Title: Liver proteome of mice on high-fat diet alternating with ketogenic diet versus high-fat diet alone

Adult male C57BL/6J mice were fed either a high-fat diet alone or a high-fat diet alternating every two weeks with a ketogenic diet for 16 weeks. Their livers were compared by label-free proteomics after an overnight fast. The ketogenic diet is very high in fat and nearly free of carbohydrate. It lowers insulin, suppresses hepatic fat synthesis and activates fatty acid oxidation, partly through the hormone FGF21 and the nuclear receptor PPARα.

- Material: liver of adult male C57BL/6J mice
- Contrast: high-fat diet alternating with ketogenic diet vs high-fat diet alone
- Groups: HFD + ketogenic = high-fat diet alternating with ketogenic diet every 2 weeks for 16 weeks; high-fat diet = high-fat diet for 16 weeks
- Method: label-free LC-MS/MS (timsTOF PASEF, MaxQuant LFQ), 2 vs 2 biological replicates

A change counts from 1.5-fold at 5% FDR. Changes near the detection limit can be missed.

Of 3231 proteins compared, 45 were higher and 49 lower in “HFD + ketogenic” than in “high-fat diet”.

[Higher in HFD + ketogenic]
gene	description	factor	same_direction_in
Lamb2	Laminin subunit beta-2	4.6×	2/2
Hsd17b6	17-beta-hydroxysteroid dehydrogenase type 6	4.4×	2/2
P01878	Ig alpha chain C region	3.7×	2/2
Igfbp2	Insulin-like growth factor-binding protein 2	3.6×	2/2
Cyp4a14	Cytochrome P450 4A14	3.4×	2/2
Hspb1	Heat shock protein beta-1	3×	2/2
Sqle	Squalene monooxygenase	2.9×	2/2
Retsat	All-trans-retinol 13,14-reductase	2.6×	2/2
Pisd	Phosphatidylserine decarboxylase proenzyme, mitochondrial	2.5×	2/2
Srsf2	Serine/arginine-rich splicing factor 2	2.4×	2/2
Vnn3	Vascular non-inflammatory molecule 3	2.3×	2/2
Acot2	Acyl-coenzyme A thioesterase 2, mitochondrial	2.2×	2/2
Stx17	Syntaxin-17	2.2×	2/2
Scpep1	Retinoid-inducible serine carboxypeptidase	2.1×	2/2
Aldh3a2	Aldehyde dehydrogenase family 3 member A2	2.1×	2/2
Dhodh	Dihydroorotate dehydrogenase (quinone), mitochondrial	2.1×	2/2
Acot1	Acyl-coenzyme A thioesterase 1	2×	2/2
Pex11a	Peroxisomal membrane protein 11A	2×	2/2
Acadvl	Very long-chain specific acyl-CoA dehydrogenase, mitochondrial	2×	2/2
Pck1	Phosphoenolpyruvate carboxykinase, cytosolic [GTP]	2×	2/2
Hsdl2	Hydroxysteroid dehydrogenase-like protein 2	1.9×	2/2
Cyp4a10	Cytochrome P450 4A10	1.9×	2/2
Upb1	Beta-ureidopropionase	1.9×	2/2
Creg1	Protein CREG1	1.9×	2/2
Plbd2	Putative phospholipase B-like 2	1.9×	2/2
Emilin1	EMILIN-1	1.8×	2/2
Ephx1	Epoxide hydrolase 1	1.8×	2/2
Nceh1	Neutral cholesterol ester hydrolase 1	1.8×	2/2
Abcc3	ATP-binding cassette sub-family C member 3	1.8×	2/2
Mvk	Mevalonate kinase	1.7×	2/2
Apoa5	Apolipoprotein A-V	1.7×	2/2
Dhtkd1	2-oxoadipate dehydrogenase complex component E1	1.7×	2/2
Csad	Cysteine sulfinic acid decarboxylase	1.7×	2/2
Abhd6	Monoacylglycerol lipase ABHD6	1.6×	2/2
Abcb4	Phosphatidylcholine translocator ABCB4	1.6×	2/2
Eci2	Enoyl-CoA delta isomerase 2	1.6×	2/2
Pla2g6	85/88 kDa calcium-independent phospholipase A2	1.6×	2/2
Ech1	Delta(3,5)-Delta(2,4)-dienoyl-CoA isomerase, mitochondrial	1.6×	2/2
Psap	Prosaposin	1.6×	2/2
Glb1	Beta-galactosidase	1.6×	2/2
Hsd17b11	Estradiol 17-beta-dehydrogenase 11	1.6×	2/2
Reep6	Receptor expression-enhancing protein 6	1.6×	2/2
Bdh1	D-beta-hydroxybutyrate dehydrogenase, mitochondrial	1.6×	2/2
Pon1	Serum paraoxonase/arylesterase 1	1.5×	2/2
Ugt1a1	UDP-glucuronosyltransferase 1A1	1.5×	2/2

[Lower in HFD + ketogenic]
gene_name	protein	factor	same_direction_in
Acacb	Acetyl-CoA carboxylase 2	20×	2/2
Thrsp	Thyroid hormone-inducible hepatic protein	7.6×	2/2
Fasn	Fatty acid synthase	4.2×	2/2
Cyp2c70	Cytochrome P450 2C70	3.6×	2/2
Pklr	Pyruvate kinase PKLR	3.2×	2/2
Me1	NADP-dependent malic enzyme	3.2×	2/2
Orm1/Orm2	Alpha-1-acid glycoprotein 1	3.2×	2/2
Acly	ATP-citrate synthase	3.1×	2/2
Acaca	Acetyl-CoA carboxylase 1	2.9×	2/2
Gstm3	Glutathione S-transferase Mu 3	2.8×	2/2
Aldh1b1	Aldehyde dehydrogenase X, mitochondrial	2.7×	2/2
Pfkfb1	6-phosphofructo-2-kinase/fructose-2,6-bisphosphatase 1	2.5×	2/2
Acss2	Acetyl-coenzyme A synthetase, cytoplasmic	2.4×	2/2
Gck	Hexokinase-4	2.3×	2/2
Cox5b	Cytochrome c oxidase subunit 5B, mitochondrial	2.1×	2/2
Gstm2	Glutathione S-transferase Mu 2	2.1×	2/2
Aacs	Acetoacetyl-CoA synthetase	2.1×	2/2
Mpst	3-mercaptopyruvate sulfurtransferase	2×	2/2
Gckr	Glucokinase regulatory protein	2×	2/2
Cyb5r3	NADH-cytochrome b5 reductase 3	1.9×	2/2
B2m	Beta-2-microglobulin	1.9×	2/2
Pgd	6-phosphogluconate dehydrogenase, decarboxylating	1.9×	2/2
Pygl	Glycogen phosphorylase, liver form	1.9×	2/2
Gls2	Glutaminase liver isoform, mitochondrial	1.9×	2/2
Khk	Ketohexokinase	1.8×	2/2
Cox4i1	Cytochrome c oxidase subunit 4 isoform 1, mitochondrial	1.8×	2/2
Mfn1	Mitofusin-1	1.8×	2/2
Ndufs5	NADH dehydrogenase [ubiquinone] iron-sulfur protein 5	1.7×	2/2
Ptprd	Receptor-type tyrosine-protein phosphatase delta	1.7×	2/2
Cox6a1	Cytochrome c oxidase subunit 6A1, mitochondrial	1.7×	2/2
Prodh	Proline dehydrogenase 1, mitochondrial	1.7×	2/2
Urad	2-oxo-4-hydroxy-4-carboxy-5-ureidoimidazoline decarboxylase	1.7×	2/2
Pter	N-acetyltaurine hydrolase	1.7×	2/2
Mtnd5	NADH-ubiquinone oxidoreductase chain 5	1.7×	2/2
Casp3	Caspase-3	1.7×	2/2
Uqcrb	Cytochrome b-c1 complex subunit 7	1.7×	2/2
Endog	Endonuclease G, mitochondrial	1.7×	2/2
Apoc3	Apolipoprotein C-III	1.6×	2/2
Ndufb4	NADH dehydrogenase [ubiquinone] 1 beta subcomplex subunit 4	1.6×	2/2
Serpina3k	Serine protease inhibitor A3K	1.6×	2/2
Haao	3-hydroxyanthranilate 3,4-dioxygenase	1.6×	2/2
Cox5a	Cytochrome c oxidase subunit 5A, mitochondrial	1.6×	2/2
Ndufa13	NADH dehydrogenase [ubiquinone] 1 alpha subcomplex subunit 13	1.6×	2/2
Qdpr	Dihydropteridine reductase	1.6×	2/2
Prodh2	Hydroxyproline dehydrogenase	1.5×	2/2
Ndufs1	NADH-ubiquinone oxidoreductase 75 kDa subunit, mitochondrial	1.5×	2/2
Aldh1l1	Cytosolic 10-formyltetrahydrofolate dehydrogenase	1.5×	2/2
Tpp2	Tripeptidyl-peptidase 2	1.5×	2/2
Ppif	Peptidyl-prolyl cis-trans isomerase F, mitochondrial	1.5×	2/2

De novo lipogenesis enzymes fall sharply with ketogenic feeding: Acaca, Fasn, Acly, Me1 and Acss2. Acacb, the acetyl-CoA carboxylase isoform that mainly regulates fatty acid oxidation, falls 20.5-fold. Glycolytic and fructose enzymes (Gck, Gckr, Pklr, Pfkfb1, Khk) also decrease. Classic PPARα targets (Cyp4a14, Cyp4a10, Acot1, Acot2, Pex11a, Acadvl) and the gluconeogenic enzyme Pck1 increase. The papers do not say which of the two alternating diets the mice were eating when they were killed.